== CHLRE_03g169400v5, UDP-glucuronate decarboxylase, Chlamydomonas reinhardtii ==

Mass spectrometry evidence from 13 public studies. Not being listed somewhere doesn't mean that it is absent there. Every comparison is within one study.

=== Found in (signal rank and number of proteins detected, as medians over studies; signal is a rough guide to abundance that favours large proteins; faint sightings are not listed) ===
- cultured cells [no. 300 of 2600 (11 studies, middle half 270 to 450)]

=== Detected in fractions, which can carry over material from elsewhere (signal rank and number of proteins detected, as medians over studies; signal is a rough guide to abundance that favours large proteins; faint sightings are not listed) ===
- cilia [no. 37 of 1100 (1 study)]
- cultured cells, thylakoids [no. 650 of 2200 (1 study)]